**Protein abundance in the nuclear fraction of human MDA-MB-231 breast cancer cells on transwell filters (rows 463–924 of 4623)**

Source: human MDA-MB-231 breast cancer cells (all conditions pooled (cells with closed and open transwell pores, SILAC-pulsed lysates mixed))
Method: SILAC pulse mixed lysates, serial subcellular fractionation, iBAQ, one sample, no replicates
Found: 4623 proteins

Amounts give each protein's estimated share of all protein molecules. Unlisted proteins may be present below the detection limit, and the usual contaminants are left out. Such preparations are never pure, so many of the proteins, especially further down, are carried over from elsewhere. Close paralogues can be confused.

rank	gene	accession	share (ppm)	known_location
463	VCL	P18206	180	cell membrane and cell junction
464	JAKMIP1	Q96N16	180	cytoplasm and cytoskeleton
465	EIF4H	Q15056	180	cytoplasm and perinuclear region
466	MFSD1	Q9H3U5	180	lysosome
467	UBA1	P22314	180	cytoplasm and mitochondrion
468	ENY2	Q9NPA8	180	nucleus and nucleoplasm
469	MTHFD1	P11586	180	cytoplasm
470	RPL37A	P61513	180	cytoplasm
471	LDHA	P00338	170	cytoplasm
472	XRN2	Q9H0D6	170	nucleus and nucleolus
473	RTCB	Q9Y3I0	170	nucleus and cytoplasm
474	OTUB1	Q96FW1	170	cytoplasm
475	PLIN3	O60664	170	lipid droplet and endosome membrane
476	CLIC1	O00299	170	nucleus and cytoplasm
477	TNPO1	Q92973	170	cytoplasm and nucleus
478	HNRNPUL1	Q9BUJ2	170	nucleus
479	SBDS	Q9Y3A5	170	cytoplasm and nucleus
480	MAGED2	Q9UNF1	170	
481	CCAR2	Q8N163	170	nucleus and cytoplasm
482	PSMA3	P25788	170	cytoplasm and nucleus
483	PSMC4	P43686	170	cytoplasm and nucleus
484	ATAD3A	Q9NVI7	170	mitochondrion
485	PGAM5	Q96HS1	170	mitochondrion
486	PRPF31	Q8WWY3	170	nucleus and cajal body
487	FXR1	P51114	170	cytoplasm and cytoplasmic ribonucleoprotein granule
488	ARL6IP5	O75915	170	endoplasmic reticulum and cell membrane
489	EXOSC4	Q9NPD3	170	cytoplasm and nucleus
490	PSMA6	P60900	170	cytoplasm and nucleus
491	EHD2	Q9NZN4	170	cell membrane and membrane
492	PSME3	P61289	170	nucleus and cytoplasm
493	CROCC2	H7BZ55	170	
494	IFI16	Q16666	160	nucleus and cytoplasm
495	PDHB	P11177	160	mitochondrion
496	LSM4	Q9Y4Z0	160	nucleus
497	AHSA1	O95433	160	cytoplasm and cytosol
498	EXOSC6	Q5RKV6	160	cytoplasm and nucleus
499	EXOSC3	Q9NQT5	160	cytoplasm and nucleus
500	ACTR1A	P61163	160	cytoplasm and cytoskeleton
501	IQGAP1	P46940	160	cell membrane and nucleus
502	STIP1	P31948	160	cytoplasm and nucleus
503	PDIA3	P30101	160	endoplasmic reticulum and melanosome
504	NOP16	Q9Y3C1	160	nucleus and nucleolus
505	DDX39A	O00148	160	nucleus and cytoplasm
506	SAP18	O00422	160	nucleus and cytoplasm
507	CSNK2A1	P68400	160	nucleus
508	GNB1	P62873	160	
509	ACTR3	P61158	160	cytoplasm and cytoskeleton
510	TECR	Q9NZ01	160	endoplasmic reticulum
511	PYCR1	P32322	160	mitochondrion
512	LIMA1	Q9UHB6	160	cytoplasm and cell junction
513	SMU1	Q2TAY7	160	cytoplasm and nucleus
514	HMGN3	Q15651	150	nucleus
515	GCLM	P48507	150	
516	CSTF1	Q05048	150	nucleus
517	DNAJA1	P31689	150	membrane and cytoplasm
518	LBR	Q14739	150	nucleus and endoplasmic reticulum
519	SART1	O43290	150	nucleus
520	NAT10	Q9H0A0	150	nucleus and nucleolus
521	RRP9	O43818	150	nucleus and nucleolus
522	GTPBP4	Q9BZE4	150	nucleus and nucleolus
523	PPIL1	Q9Y3C6	150	nucleus
524	PRPF3	O43395	150	nucleus
525	SFXN3	Q9BWM7	150	mitochondrion
526	LEMD2	Q8NC56	150	nucleus and cytoplasm
527	SNRNP200	O75643	150	nucleus
528	EIF2S3/EIF2S3B	P41091	150	cytoplasm and cytosol
529	KIF5B	P33176	150	cytoplasm and cytoskeleton
530	SERBP1	Q8NC51	150	cytoplasm and nucleus
531	AP2B1	P63010	150	cell membrane and membrane
532	MBOAT7	Q96N66	150	endoplasmic reticulum
533	FUBP3	Q96I24	150	nucleus
534	COPA	P53621	140	cytoplasm and Golgi
535	DDX27	Q96GQ7	140	nucleus and nucleolus
536	PPP2R5D	Q14738	140	cytoplasm and nucleus
537	ITGA3	P26006	140	cell membrane and cell projection
538	RCC2	Q9P258	140	nucleus and nucleolus
539	POLDIP3	Q9BY77	140	nucleus and cytoplasm
540	DDX47	Q9H0S4	140	nucleus and nucleolus
541	SF3B5	Q9BWJ5	140	nucleus
542	RPL32	P62910	140	cytoplasm
543	SUN1	O94901	140	nucleus
544	NOP10	Q9NPE3	140	nucleus and nucleolus
545	ACOT13	Q9NPJ3	140	cytoplasm and cytosol
546	TIMM13	Q9Y5L4	140	mitochondrion
547	TRIR	Q9BQ61	140	
548	SF3A2	Q15428	140	nucleus
549	HSPE1	P61604	140	mitochondrion
550	ATP5ME	P56385	140	mitochondrion
551	ANXA7	P20073	140	
552	COPB1	P53618	140	cytoplasm and Golgi
553	PQBP1	O60828	140	nucleus and cytoplasmic granule
554	NDUFA8	P51970	140	mitochondrion
555	MAP2K2	P36507	140	cytoplasm and membrane
556	LSM6	P62312	140	cytoplasm and nucleus
557	SLC39A7	Q92504	140	endoplasmic reticulum and Golgi
558	CIAO2B	Q9Y3D0	140	nucleus and cytoplasm
559	PSMA7	O14818	140	cytoplasm and nucleus
560	MT-CO2	P00403	140	mitochondrion
561	PSMD7	P51665	140	
562	DDOST	P39656	140	endoplasmic reticulum
563	IPO5	O00410	140	cytoplasm and nucleus
564	NDUFA5	Q16718	140	mitochondrion
565	ZFR	Q96KR1	140	nucleus and cytoplasm
566	BTF3L4	Q96K17	140	
567	CENPV	Q7Z7K6	140	chromosome and centromere
568	PRPF8	Q6P2Q9	140	nucleus
569	HNRNPH2	P55795	130	nucleus and nucleoplasm
570	TCERG1	O14776	130	nucleus
571	DNMBP	Q6XZF7	130	cytoplasm and Golgi
572	PSMB1	P20618	130	cytoplasm and nucleus
573	MKI67	P46013	130	chromosome and nucleus
574	CCAR1	Q8IX12	130	cytoplasm and perinuclear region
575	CPNE1	Q99829	130	nucleus and cytoplasm
576	ACOT9	Q9Y305	130	mitochondrion
577	NUP93	Q8N1F7	130	nucleus and nuclear pore complex
578	RAE1	P78406	130	cytoplasm and nucleus
579	HSP90AB2P	Q58FF8	130	cytoplasm
580	MYBBP1A	Q9BQG0	130	cytoplasm and nucleus
581	DNM2	P50570	130	cytoplasm and cytoskeleton
582	WDR1	O75083	130	cytoplasm and cytoskeleton
583	SEPTIN10	Q9P0V9	130	cytoplasm and cytoskeleton
584	MTDH	Q86UE4	130	endoplasmic reticulum and nucleus
585	ABCF1	Q8NE71	130	cytoplasm and nucleus
586	SET	Q01105	130	cytoplasm and cytosol
587	CAVIN3	Q969G5	130	cytoplasm and membrane
588	MYADM	Q96S97	130	membrane
589	RACK1	P63244	130	cell membrane and cytoplasm
590	DECR1	Q16698	130	mitochondrion
591	CBX1	P83916	130	nucleus
592	TUBB6	Q9BUF5	130	cytoplasm and cytoskeleton
593	PSMD4	P55036	120	
594	ACADVL	P49748	120	mitochondrion
595	ALDH18A1	P54886	120	mitochondrion
596	COPE	O14579	120	cytoplasm and Golgi
597	MTA2	O94776	120	nucleus
598	SSRP1	Q08945	120	nucleus and nucleolus
599	AP2A1	O95782	120	cell membrane and membrane
600	RSL24D1	Q9UHA3	120	nucleus and nucleolus
601	SRSF2	Q01130	120	nucleus and nucleoplasm
602	SMC2	O95347	120	nucleus and cytoplasm
603	PRPF6	O94906	120	nucleus and nucleoplasm
604	NCOA5	Q9HCD5	120	nucleus
605	VAMP8	Q9BV40	120	lysosome and early endosome membrane
606	DDX23	Q9BUQ8	120	nucleus and chromosome
607	RPS15	P62841	120	cytoplasm
608	RARS1	P54136	120	cytoplasm and cytosol
609	SHMT2	P34897	120	mitochondrion and cytoplasm
610	VDAC2	P45880	120	mitochondrion and membrane
611	SNRPA	P09012	120	nucleus
612	NHERF2	Q15599	120	endomembrane system and nucleus
613	DHCR7	Q9UBM7	120	endoplasmic reticulum
614	PES1	O00541	120	nucleus and nucleolus
615	COPG1	Q9Y678	120	cytoplasm and Golgi
616	ARF6	P62330	120	cytoplasm and cytosol
617	GAR1	Q9NY12	120	nucleus and nucleolus
618	PGK1	P00558	120	cytoplasm and cytosol
619	DYNLRB1/DYNLRB2	Q9NP97	120	cytoplasm and cytoskeleton
620	SARS1	P49591	120	cytoplasm and nucleus
621	RAD21	O60216	120	nucleus and chromosome
622	PGLS	O95336	120	cytoplasm
623	RPL7L1	Q6DKI1	120	
624	ATP5PO	P48047	120	mitochondrion
625	KTN1	Q86UP2	110	endoplasmic reticulum
626	PODXL	O00592	110	apical cell membrane and cell projection
627	PSMC5	P62195	110	cytoplasm and nucleus
628	NPM3	O75607	110	nucleus and nucleolus
629	RAD51	Q06609	110	nucleus and cytoplasm
630	EIF3K	Q9UBQ5	110	nucleus and cytoplasm
631	TTC9C	Q8N5M4	110	
632	RPN2	P04844	110	endoplasmic reticulum
633	SNRNP40	Q96DI7	110	nucleus
634	HSDL2	Q6YN16	110	peroxisome and mitochondrion
635	SEC13	P55735	110	cytoplasmic vesicle and copii-coated vesicle membrane
636	SUN2	Q9UH99	110	nucleus and endosome membrane
637	PRMT1	Q99873	110	nucleus and nucleoplasm
638	PTTG1IP	P53801	110	membrane and cytoplasm
639	PSMA2	P25787	110	cytoplasm and nucleus
640	CAPN2	P17655	110	cytoplasm and cell membrane
641	DNTTIP2	Q5QJE6	110	nucleus and nucleolus
642	ARPC4	P59998	110	cytoplasm and cytoskeleton
643	HIGD1A	Q9Y241	110	mitochondrion
644	CDC37	Q16543	110	cytoplasm
645	TOP2A	P11388	110	cytoplasm and nucleus
646	PCNA	P12004	110	nucleus
647	ERLIN1	O75477	110	endoplasmic reticulum
648	EHD4	Q9H223	110	early endosome membrane and recycling endosome membrane
649	DLST	P36957	110	mitochondrion and nucleus
650	POLR1C	O15160	110	nucleus and nucleolus
651	EIF3A	Q14152	110	cytoplasm
652	EIF4G1	Q04637	110	cytoplasm and nucleus
653	NUP35	Q8NFH5	110	nucleus and nuclear pore complex
654	DDX42	Q86XP3	110	cytoplasm and nucleus
655	NOL7	Q9UMY1	110	nucleus and nucleolus
656	DDX18	Q9NVP1	110	nucleus and nucleolus
657	PALM2AKAP2	Q9Y2D5	110	apical cell membrane
658	PPP1CC	P36873	110	cytoplasm and nucleus
659	CCDC86	Q9H6F5	110	nucleus and chromosome
660	MYH10	P35580	110	cell projection and lamellipodium
661	SURF6	O75683	110	nucleus and nucleoplasm
662	ADAR	P55265	110	cytoplasm and nucleus
663	AIP	O00170	110	cytoplasm
664	TCOF1	Q13428	110	nucleus and nucleolus
665	ICAM1	P05362	110	membrane
666	EXOSC5	Q9NQT4	110	nucleus and nucleolus
667	PSMA4	P25789	100	cytoplasm and nucleus
668	STOML2	Q9UJZ1	100	cell membrane and mitochondrion
669	ELOC	Q15369	100	nucleus
670	LSM2	Q9Y333	100	nucleus
671	PSMD5	Q16401	100	
672	EIF3I	Q13347	100	cytoplasm
673	MICOS13	Q5XKP0	100	mitochondrion
674	AGPS	O00116	100	peroxisome
675	CWC15	Q9P013	100	nucleus
676	GTF2I	P78347	100	cytoplasm and nucleus
677	PSMD2	Q13200	100	
678	EIF3D	O15371	100	cytoplasm
679	TOR1AIP1	Q5JTV8	100	nucleus
680	CNP	P09543	100	membrane and melanosome
681	CBX5	P45973	100	nucleus and chromosome
682	ARHGAP1	Q07960	100	cytoplasm
683	CHD4	Q14839	100	nucleus and cytoplasm
684	EIF3L	Q9Y262	100	cytoplasm
685	DLD	P09622	100	mitochondrion and nucleus
686	CMC1	Q7Z7K0	100	mitochondrion
687	PPIF	P30405	100	mitochondrion
688	LMO7	Q8WWI1	100	
689	RAD50	Q92878	100	nucleus and chromosome
690	SRPRB	Q9Y5M8	100	endoplasmic reticulum
691	RAB1A	P62820	100	Golgi and endoplasmic reticulum
692	RRP1B	Q14684	100	nucleus and nucleolus
693	FIP1L1	Q6UN15	100	nucleus
694	EIF3F	O00303	100	cytoplasm
695	BASP1	P80723	100	cell membrane and cell projection
696	DDX1	Q92499	100	nucleus and cytoplasm
697	RIOX1	Q9H6W3	99	nucleus and nucleolus
698	RRS1	Q15050	99	nucleus and nucleolus
699	DNAJC8	O75937	99	nucleus
700	DNAJB1	P25685	99	cytoplasm and nucleus
701	POLR1G	O15446	99	nucleus and nucleolus
702	MRE11	P49959	99	nucleus and chromosome
703	BSG	P35613	99	melanosome and cell membrane
704	PRDX2	P32119	98	cytoplasm
705	ATP1B1	P05026	98	cell membrane and apical cell membrane
706	RAC1/RAC3	P63000	98	cell membrane and melanosome
707	CDKN2AIP	Q9NXV6	98	nucleus and nucleoplasm
708	BUD31	P41223	97	nucleus
709	OCIAD2	Q56VL3	97	endosome and mitochondrion
710	PRP4K	Q13523	97	nucleus and chromosome
711	DARS1	P14868	96	cytoplasm and cytosol
712	HSD17B4	P51659	96	peroxisome
713	PSMA1	P25786	96	cytoplasm and nucleus
714	PML	P29590	96	nucleus and nucleoplasm
715	TMEM41B	Q5BJD5	96	endoplasmic reticulum and endomembrane system
716	HSD17B12	Q53GQ0	95	endoplasmic reticulum
717	RING1	Q06587	95	nucleus
718	CAPNS1	P04632	95	cytoplasm and cell membrane
719	SAMM50	Q9Y512	95	mitochondrion and cytoplasm
720	NUP153	P49790	95	nucleus and nuclear pore complex
721	EPS8L2	Q9H6S3	95	cytoplasm and cell projection
722	SRRM2	Q9UQ35	95	nucleus
723	PPIG	Q13427	95	nucleus
724	DDX46	Q7L014	94	nucleus and cajal body
725	NIFK	Q9BYG3	94	nucleus and nucleolus
726	RPF2	Q9H7B2	94	nucleus and nucleolus
727	GSDME	O60443	93	cell membrane and cytoplasm
728	RPS29	P62273	93	cytoplasm and cytosol
729	DDX24	Q9GZR7	93	cytoplasm and nucleus
730	UBAP2L	Q14157	93	nucleus and chromosome
731	CAND1	Q86VP6	92	cytoplasm and nucleus
732	PRPF4	O43172	92	nucleus
733	HADHB	P55084	92	mitochondrion and endoplasmic reticulum
734	DNAJC9	Q8WXX5	92	nucleus and cytoplasm
735	U2SURP	O15042	92	nucleus
736	XPO1	O14980	92	cytoplasm and nucleus
737	LRPPRC	P42704	91	mitochondrion and nucleus
738	CSTF3	Q12996	91	nucleus
739	ACTR2	P61160	91	cytoplasm and cytoskeleton
740	MOB1A/MOB1B	Q9H8S9	91	
741	ACSL4	O60488	91	mitochondrion and peroxisome
742	TOMM70	O94826	91	mitochondrion
743	MYOF	Q9NZM1	91	cell membrane and nucleus
744	VAMP3	Q15836	91	early endosome membrane and recycling endosome membrane
745	CCN1	O00622	91	secreted
746	EWSR1	Q01844	91	nucleus and cytoplasm
747	CDKN2AIPNL	Q96HQ2	91	
748	ECH1	Q13011	91	mitochondrion and peroxisome
749	DYNC1LI1	Q9Y6G9	91	cytoplasm and chromosome
750	SMC4	Q9NTJ3	91	nucleus and cytoplasm
751	COLGALT1	Q8NBJ5	90	endoplasmic reticulum
752	SLC7A5	Q01650	90	apical cell membrane and cell membrane
753	OCIAD1	Q9NX40	90	endosome
754	PSMD6	Q15008	90	
755	PDS5A	Q29RF7	90	nucleus
756	CHLSN	Q9BRJ6	90	secreted
757	ANLN	Q9NQW6	90	nucleus and cytoplasm
758	NGDN	Q8NEJ9	90	nucleus and nucleolus
759	MSH6	P52701	90	nucleus and chromosome
760	DNMT1	P26358	90	nucleus
761	C1QBP	Q07021	90	mitochondrion and nucleus
762	PSMB4	P28070	89	cytoplasm and nucleus
763	DDX6	P26196	89	cytoplasm and p-body
764	EIF1AX/EIF1AY	P47813	89	cytoplasm
765	DBN1	Q16643	89	cytoplasm and cell projection
766	RAB10	P61026	89	cytoplasmic vesicle membrane and Golgi
767	TSG101	Q99816	89	cytoplasm and early endosome membrane
768	DSTN	P60981	89	
769	NKRF	O15226	88	nucleus and nucleolus
770	USP39	Q53GS9	88	nucleus
771	POLR2H	P52434	88	nucleus and nucleolus
772	TMOD3	Q9NYL9	88	cytoplasm and cytoskeleton
773	SLTM	Q9NWH9	88	nucleus
774	BCCIP	Q9P287	88	nucleus and cytoplasm
775	SEC11A	P67812	87	endoplasmic reticulum
776	ACSL3	O95573	87	mitochondrion and peroxisome
777	ERP29	P30040	87	endoplasmic reticulum and melanosome
778	TPX2	Q9ULW0	87	nucleus and cytoplasm
779	SNX6	Q9UNH7	87	early endosome and early endosome membrane
780	BST2	Q10589	87	Golgi and cell membrane
781	RRP1	P56182	87	nucleus and nucleolus
782	POLR2C	P19387	87	nucleus
783	ZC3H14	Q6PJT7	86	nucleus and cytoplasm
784	NDUFAF2	Q8N183	86	mitochondrion
785	TIMM8A	O60220	86	mitochondrion
786	IKBIP	Q70UQ0	86	endoplasmic reticulum
787	IMP3	Q9NV31	85	nucleus and nucleolus
788	SPCS2	Q15005	85	endoplasmic reticulum
789	IPO7	O95373	85	cytoplasm and nucleus
790	RPS24	P62847	85	cytoplasm and nucleus
791	PPAN	Q9NQ55	85	nucleus and nucleolus
792	GSTK1	Q9Y2Q3	85	peroxisome
793	PSIP1	O75475	85	nucleus
794	AP2M1	Q96CW1	85	cell membrane and membrane
795	SMARCE1	Q969G3	84	nucleus
796	RFC2	P35250	84	nucleus
797	HDLBP	Q00341	84	cytoplasm and nucleus
798	CALR	P27797	84	endoplasmic reticulum and cytoplasm
799	SEC61A1	P61619	83	endoplasmic reticulum
800	PSME2	Q9UL46	83	
801	ANXA11	P50995	83	cytoplasm and melanosome
802	RPA1	P27694	83	nucleus and pml body
803	MAP2K1	Q02750	83	cytoplasm and cytoskeleton
804	RHOA	P61586	83	cell membrane and cytoplasm
805	ARL6IP6	Q8N6S5	83	nucleus
806	SERF2	P84101	83	
807	EIF3C/EIF3CL	Q99613	83	cytoplasm
808	NDUFB10	O96000	83	mitochondrion
809	PARVA	Q9NVD7	83	cell junction and focal adhesion
810	CNBP	P62633	82	nucleus and cytoplasm
811	WDR18	Q9BV38	82	nucleus and nucleolus
812	TMEM205	Q6UW68	82	membrane
813	PSMC3	P17980	82	cytoplasm and nucleus
814	MBNL1	Q9NR56	82	nucleus and cytoplasm
815	NUP88	Q99567	81	nucleus and nuclear pore complex
816	SEC62	Q99442	81	endoplasmic reticulum
817	HLA-B	P01889	81	cell membrane and endoplasmic reticulum
818	RAP1B/RAP1BL	P61224	81	cell membrane and cytoplasm
819	RPA2	P15927	81	nucleus and pml body
820	MTX2	O75431	80	mitochondrion
821	EIF2S2	P20042	80	cytoplasm and cytosol
822	SF3B4	Q15427	80	nucleus
823	UBE2V1	Q13404	80	nucleus
824	VDAC1	P21796	80	mitochondrion and cell membrane
825	KPNA3	O00505	80	cytoplasm and nucleus
826	PSMD13	Q9UNM6	80	
827	S100A8	P05109	80	secreted and cytoplasm
828	SUPT16H	Q9Y5B9	80	nucleus and chromosome
829	DDB1	Q16531	80	cytoplasm and nucleus
830	ISY1	Q9ULR0	80	nucleus
831	MCTS1	Q9ULC4	79	cytoplasm
832	HCFC1	A6NEM2	79	
833	ACLY	P53396	79	cytoplasm and cytosol
834	PRPF40A	O75400	79	nucleus
835	B4DLN1	B4DLN1	79	
836	EXOSC7	Q15024	79	nucleus and nucleolus
837	SRSF4	Q08170	79	nucleus
838	TGM2	P21980	79	cytoplasm and cytosol
839	ARPC3	O15145	79	cytoplasm and cytoskeleton
840	HSD17B11	Q8NBQ5	79	endoplasmic reticulum and lipid droplet
841	S100A9	P06702	78	secreted and cytoplasm
842	EFHD2	Q96C19	78	membrane raft
843	ABCE1	P61221	78	cytoplasm and mitochondrion
844	SKP1	P63208	78	
845	POLR2E	P19388	78	nucleus and nucleolus
846	AATF	Q9NY61	78	nucleus and nucleolus
847	PLRG1	O43660	78	nucleus
848	SAFB2	Q14151	78	cytoplasm and nucleus
849	NUP43	Q8NFH3	78	chromosome and centromere
850	PUM3	Q15397	77	nucleus and nucleolus
851	RPS21	P63220	77	cytoplasm and cytosol
852	CNN2	Q99439	77	
853	SMARCC2	Q8TAQ2	77	nucleus
854	ACTL6A	O96019	77	nucleus
855	SRP68	Q9UHB9	77	cytoplasm and nucleus
856	PTGES3	Q15185	77	cytoplasm
857	RAVER1	Q8IY67	77	nucleus and cytoplasm
858	DAPK3	O43293	77	nucleus and pml body
859	TPM1	P09493	77	cytoplasm and cytoskeleton
860	DCTN1	Q14203	77	cytoplasm and cytoskeleton
861	USO1	O60763	77	cytoplasm and cytosol
862	F3	P13726	77	membrane and secreted
863	KPNA6	O60684	76	
864	HARS1	P12081	76	cytoplasm
865	ESYT1	Q9BSJ8	76	endoplasmic reticulum and cell membrane
866	S100A4	P26447	75	secreted and nucleus
867	PSMD14	O00487	75	
868	NXF1	Q9UBU9	75	nucleus and nucleoplasm
869	VAT1	Q99536	75	cytoplasm and mitochondrion
870	ETF1	P62495	75	cytoplasm
871	CRIP2	P52943	75	
872	HADHA	P40939	75	mitochondrion
873	ARPC1B	O15143	75	cytoplasm and cytoskeleton
874	RAB6A	P20340	74	Golgi and cytoplasmic vesicle
875	IK	Q13123	74	nucleus and nucleoplasm
876	IMPDH2	P12268	74	cytoplasm and nucleus
877	ATP1B3	P54709	73	apical cell membrane and basolateral cell membrane
878	FKBP3	Q00688	73	nucleus
879	ADRM1	Q16186	73	cytoplasm and nucleus
880	TBL3	Q12788	73	nucleus and nucleolus
881	VARS1	P26640	73	
882	RPRD1B	Q9NQG5	73	nucleus
883	DDX50	Q9BQ39	73	nucleus and nucleolus
884	CAPZA2	P47755	73	
885	CNPY3	Q9BT09	73	endoplasmic reticulum
886	SMCHD1	A6NHR9	73	chromosome
887	MPG	P29372	73	cytoplasm and mitochondrion
888	PSMD3	O43242	73	
889	MPHOSPH10	O00566	73	nucleus and nucleolus
890	GART	P22102	73	
891	PDHA1	P08559	72	mitochondrion
892	EIF3E	P60228	72	cytoplasm and nucleus
893	SMARCA5	O60264	72	nucleus and chromosome
894	P4HB	P07237	72	endoplasmic reticulum and melanosome
895	ABCD3	P28288	72	peroxisome
896	GALNT2	Q10471	72	Golgi and secreted
897	KRI1	Q8N9T8	71	
898	SFXN1	Q9H9B4	71	mitochondrion
899	UTP14A	Q9BVJ6	71	nucleus and nucleolus
900	RDX	P35241	71	cell membrane and cytoplasm
901	QKI	Q96PU8	71	nucleus and cytoplasm
902	DNAJC7	Q99615	71	cytoplasm and nucleus
903	POLR1E	Q9GZS1	71	nucleus and nucleolus
904	SRRT	Q9BXP5	71	nucleus and nucleoplasm
905	SPCS3	P61009	71	endoplasmic reticulum
906	UQCRB	P14927	71	mitochondrion
907	PPM1G	O15355	71	cytoplasm and membrane
908	IGF2BP2	Q9Y6M1	70	nucleus and cytoplasm
909	RBX1	P62877	70	cytoplasm and nucleus
910	ANP32B	Q92688	70	nucleus and cytoplasm
911	PSMD1	Q99460	70	
912	RFC3	P40938	69	nucleus
913	ZCCHC8	Q6NZY4	69	nucleus and nucleoplasm
914	NUP98	P52948	69	nucleus and nuclear pore complex
915	RIC8A	Q9NPQ8	69	cytoplasm and cell cortex
916	CYC1	P08574	69	mitochondrion
917	CSNK2B	P67870	69	nucleus
918	NIP7	Q9Y221	69	nucleus and nucleolus
919	NUP214	P35658	69	nucleus and nuclear pore complex
920	MPRIP	Q6WCQ1	68	cytoplasm and cytoskeleton
921	RRP12	Q5JTH9	68	nucleus and nucleolus
922	NDUFS3	O75489	68	mitochondrion
923	NUP107	P57740	68	nucleus and nuclear pore complex
924	ILK	Q13418	68	cell junction and focal adhesion